# PA3202, YCII-related domain-containing protein in Pseudomonas aeruginosa [Q9HZ38]

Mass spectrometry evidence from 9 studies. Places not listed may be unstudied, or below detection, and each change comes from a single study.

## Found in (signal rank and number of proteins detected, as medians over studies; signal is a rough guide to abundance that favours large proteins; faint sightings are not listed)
- cultured cells  rank 750 of 3300 (7 studies, 230 to 1400)
- cultured cells (Pseudomonas aeruginosa with Pseudomonas phage phiKZ)  rank 1400 of 3300 (1 study)

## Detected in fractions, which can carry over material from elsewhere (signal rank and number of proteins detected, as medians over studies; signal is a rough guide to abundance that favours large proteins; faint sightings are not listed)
- cultured cells, soluble fraction  rank 270 of 2200 (1 study)

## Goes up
- hydrogen peroxide (2 h) vs untreated 2 h control — Pseudomonas aeruginosa clinical isolate LESB58 grown in cation-adjusted Mueller-Hinton broth — 1.6× (n=4)

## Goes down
- piperacillin (4 h) vs untreated 4 h control — Pseudomonas aeruginosa clinical isolate LESB58 grown in cation-adjusted Mueller-Hinton broth — 1.7× (n=4)